Proteins captured by let-7c RNA versus a control RNA from mouse Neuro-2a cell lysate

Let-7c is a microRNA that regulates many messenger RNAs and is among those the study proposes are sequestered by aggregated TDP-43 under oxidative stress. Let-7c RNA was used as bait to pull down binding proteins from mouse Neuro-2a neuroblastoma cells, and the captured proteins were compared with those captured by a negative control RNA. TDP-43 is a DNA/RNA-binding protein whose cytoplasmic aggregation is a hallmark of amyotrophic lateral sclerosis.

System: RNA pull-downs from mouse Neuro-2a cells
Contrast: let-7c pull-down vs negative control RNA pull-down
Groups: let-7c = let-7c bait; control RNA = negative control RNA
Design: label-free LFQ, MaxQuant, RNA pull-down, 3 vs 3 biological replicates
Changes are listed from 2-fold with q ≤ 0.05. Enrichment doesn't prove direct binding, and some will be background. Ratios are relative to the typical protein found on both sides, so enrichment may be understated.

Of 252 proteins compared, 41 were enriched.

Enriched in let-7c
Gene name	Description	Fold
Myef2	Myelin expression factor 2	360×
Hnrnph1	Heterogeneous nuclear ribonucleoprotein H	130×
Hnrnpf	Heterogeneous nuclear ribonucleoprotein F	39×
Larp7	La-related protein 7	31×
Ssb	Lupus La protein homolog	16×
Rbm14	RNA-binding protein 14	12×
Ddx5	Probable ATP-dependent RNA helicase DDX5	10×
Hnrnpm	Heterogeneous nuclear ribonucleoprotein M	8.6×
Dkc1	H/ACA ribonucleoprotein complex subunit DKC1	6.6×
Nop56	Nucleolar protein 56	6.2×
Hnrnpu	Heterogeneous nuclear ribonucleoprotein U	6.1×
Nop58	Nucleolar protein 58	5.7×
Znf326	DBIRD complex subunit ZNF326	5×
Fbl	rRNA 2'-O-methyltransferase fibrillarin	4.8×
Gm15085	Ott protein	4.7×
Tardbp	TAR DNA-binding protein 43	4×
Pabpc1	Polyadenylate-binding protein 1	4×
Hnrnpa0	Heterogeneous nuclear ribonucleoprotein A0	3.7×
Matr3	Matrin-3	3.6×
Pabpc4	Polyadenylate-binding protein	3.6×
Atp5f1a	ATP synthase F(1) complex subunit alpha, mitochondrial	2.8×
Prph	Peripherin	2.7×

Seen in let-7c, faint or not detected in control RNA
Gene name	Name	Replicates detected
Hnrnpa3	Heterogeneous nuclear ribonucleoprotein A3	3/3
Dhx36	ATP-dependent DNA/RNA helicase DHX36	3/3
Hnrnpd	Heterogeneous nuclear ribonucleoprotein D0	3/3
Hnrnph2	Heterogeneous nuclear ribonucleoprotein H2	3/3
Pura	Transcriptional activator protein Pur-alpha	3/3
Gm6793	EG627828 protein	3/3
Grsf1	G-rich sequence factor 1	3/3
Mtrex	Exosome RNA helicase MTR4	3/3
Zcchc8	Zinc finger CCHC domain-containing protein 8	3/3
Mrps34	Small ribosomal subunit protein mS34	3/3
Dap3	Small ribosomal subunit protein mS29	3/3
Hnrnpul1	Heterogeneous nuclear ribonucleoprotein U-like protein 1	3/3
Mrps9	Small ribosomal subunit protein uS9m	3/3
Ptcd3	Small ribosomal subunit protein mS39	3/3
Hnrnpa1	Heterogeneous nuclear ribonucleoprotein A1	3/3
Mrps27	Small ribosomal subunit protein mS27	3/3
Mrps7	Small ribosomal subunit protein uS7m	3/3
Mrps23	Small ribosomal subunit protein mS23	3/3
U2af1	Splicing factor U2AF 35 kDa subunit	3/3

The most enriched proteins are RNA-binding proteins, led by Myef2 and the G-tract binders hnRNP H and hnRNP F, together with La-family proteins (Ssb, Larp7) and box C/D and H/ACA snoRNP components (Nop56, Nop58, fibrillarin, Dkc1). TDP-43 itself is enriched about fourfold, and several mitochondrial ribosomal proteins were detected only with the let-7c bait. Binding took place in cell lysate, so a capture here need not mean the protein meets let-7c inside intact cells.